## TCDM_00376 (Quinone oxidoreductase), Trypanosoma cruzi

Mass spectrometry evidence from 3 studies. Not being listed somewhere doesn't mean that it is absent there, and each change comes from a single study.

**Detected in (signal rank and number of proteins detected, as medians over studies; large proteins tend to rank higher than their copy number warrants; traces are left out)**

- cultured cells  #450 of 3200 (3 studies, 250 to 610)
- cultured cells (Trypanosoma cruzi with Rattus norvegicus)  #1100 of 3100 (1 study)
- cultured cells  #1100 of 1900 (1 study)

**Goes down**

- metacyclic trypomastigotes vs epimastigotes, in Trypanosoma cruzi Sylvio X10 metacyclic trypomastigotes purified from culture vs Trypanosoma cruzi Sylvio X10 epimastigotes from axenic culture: 1.7× (n=4)
- amastigotes vs epimastigotes, in Trypanosoma cruzi Sylvio X10 amastigotes purified from infected H9-C2 cardiomyocyte cultures vs Trypanosoma cruzi Sylvio X10 epimastigotes from axenic culture: 4.1× (n=4)
- cell-derived trypomastigotes vs epimastigotes, in Trypanosoma cruzi Sylvio X10 cell culture-derived trypomastigotes from infected H9-C2 cardiomyocyte cultures vs Trypanosoma cruzi Sylvio X10 epimastigotes from axenic culture: 2.6× (n=4)